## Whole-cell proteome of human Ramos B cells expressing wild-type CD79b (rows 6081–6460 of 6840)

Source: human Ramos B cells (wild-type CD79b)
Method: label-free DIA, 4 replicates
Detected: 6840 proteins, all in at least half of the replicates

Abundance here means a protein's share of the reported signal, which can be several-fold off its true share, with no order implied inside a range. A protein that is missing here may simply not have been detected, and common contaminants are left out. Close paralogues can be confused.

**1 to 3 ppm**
ABCD1
ABCD4
ABL1
ACAD11
ACTMAP
ADAM15
ADCK5
AFF1
AFG1L
AFG2B
ALKBH3
ANGEL1
ANK2
APBA3
ARID4B
ARL11
ARL6
ARRDC1
ARSA
ASXL2
ATF2
ATP23
B3GNTL1
BAG1
BBX
BCDIN3D
BCKDHB
BCOR
BEND3
BICRA
BMP7
BMPR2
BOLA3
BSPRY
BTBD1
BTBD2
BUD13
C2CD3
C4A/C4B
C4orf33
C6orf47
C9orf72
CAB39L
CASP10
CBLB
CCDC102A
CCDC69
CCNE1
CD84
CDC42EP3
CDC6
CDK18
CDT1
CENPA
CENPO
CEP104
CEP152
CEP164
CEP192
CEP57
CEP95
CFAP410
CFAP418
CHFR
CHM
CHTF8
CKAP2L
CLMN
CLYBL
CMTM6
CMTM8
CNNM3
CNTROB
COL9A2
COMMD3-BMI1
COX11
CPAP
CRACD
CRTAP
CTBS
CTNNA1
DCAF12
DDB2
DDR1
DDX51
DENND1A
DENND1B
DHDDS
DIPK1A
DNAAF2
DOP1A
DOP1B
DPCD
DPH1
DPH7
DROSHA
DTWD1
DUS4L
DUSP19
DYNC2I2
E2F4
E2F5
ELMO2
EMC9
ERCC1
ERCC6
EXD2
EXTL3
FAAP100
FAM133B
FAM241A
FAM78A
FBXL3
FBXO21
FBXO38
FBXO9
FBXW9
FCHO2
FLCN
FRRS1
GAA
GABPB2
GGACT
GLTP
GNAZ
GNB2
GNPTG
GORAB
GORASP1
GPR15
GPRIN3
GTPBP6
HLA-E
HMGN1
HSF2
HSPBAP1
IFNAR1
IFRD1
IGF2BP2
IL1RAP
IMP3
ING3
INPP4B
INTS8
IP6K1
IRF8
ITGA3
JADE3
JMY
KANSL3
KCTD5
KDELR2
KIF20A
KLF12
KLHDC2
KLHDC3
KMO
KMT2E
KPTN
KRTCAP2
LATS1
LCMT2
LMO4
LRIG1
LRRC1
LRRC20
LYSMD2
MAF1
MAFK
MAML1
MAN2B2
MAP2K5
MAPK7
MAPKAP1
MAST2
MED13L
MED9
MEF2A
METTL9
MFSD6
MGAT3
MKNK2
MMS22L
MNT
MON1A
MPDU1
MPP2
MRS2
MSANTD2
MTHFSD
MYO3B
MYSM1
NBEA
NCK2
NCKAP5L
NCOA5
NDUFAF6
NEDD1
NEK2
NHP2
NISCH
NKAPD1
NLRX1
NRDE2
NSUN3
NUP42
NUS1
NXT1
PANK1
PANK2
PDE4A
PDP2
PEX10
PEX13
PHC3
PHF19
PHLPP1
PIGN
PIGO
PIP5K1C
PITX1
PKLR
PLCD1
PLEKHM2
POC1B
POC5
POLH
POLR3K
PRKCQ
PTAFR
PTAR1
PTOV1
PTS
PWP2
QSOX1
R3HDM2
RAB3A
RAD1
RAD51C
RAD54L2
RADX
RANBP6
RAP2A
RASSF5
RBL2
RBM12B
RCHY1
RILPL2
RMND1
RNF10
RNF170
RNF185
RNF187
RSPRY1
SAMD9L
SAV1
SCLT1
SDCCAG8
SEMA4B
SENP2
SGK3
SH2B1
SH3TC1
SHPRH
SHQ1
SIK2
SIL1
SIPA1L3
SIRT3
SLC16A7
SLC25A40
SLC30A5
SLC30A9
SLC33A1
SLC35B2
SLC35B4
SLC39A10
SLC52A2
SLX4
SMCR8
SMIM7
SMURF2
SNAPC3
SNRK
SNRNP48
SNX11
SNX14
SNX4
SOHLH2
SPATA13
SPHK2
SRBD1
SRCAP
SSNA1
ST3GAL1
ST3GAL2
ST3GAL6
STARD3
STK16
STK17A
STS
STX2
STXBP5
SYNJ1
TADA1
TADA2A
TAF1C
TAF3
TBC1D20
TBL1X
TBP
TCAF2
TCF19
TCHP
TDRD7
TDRKH
TEPSIN
TEX30
TIMM10B
TLE3
TM7SF3
TMBIM6
TMEM131
TMEM168
TMEM185B
TMEM243
TMEM245
TMEM38B
TNFAIP8L2
TNFRSF10B
TNFRSF10D
TOR1AIP2
TOR2A
TP53I11
TPGS1
TRAF3IP2
TRAF7
TRAK1
TRAM2
TRDMT1
TRIM59-IFT80
TTC19
TTC21B
TTC9
TTL
TUBE1
TUSC2
TYMP
UAP1L1
UBA7
UBN2
UBOX5
ULK3
USP38
WBP4
WDR73
WNK2
WWC3
XYLB
YIPF4
YJU2B
ZBED1
ZBED4
ZBTB1
ZBTB7B
ZC3H12A
ZCCHC4
ZCCHC7
ZDHHC13
ZDHHC20
ZDHHC23
ZEB1
ZFYVE26
ZNF160
ZNF430
ZNF526
ZNF592
ZNF624
ZNF773
ZSWIM8